Title: Os09g0123100 Cnot10 protein in Oryza sativa

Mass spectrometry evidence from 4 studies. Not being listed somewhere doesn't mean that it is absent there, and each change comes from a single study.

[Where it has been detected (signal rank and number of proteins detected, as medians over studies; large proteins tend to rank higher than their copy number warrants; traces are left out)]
- leaf  #2300 of 7500 (3 studies, 2100 to 2900)
- seed  #2500 of 6000 (1 study)
- seedling  #2800 of 4200 (1 study)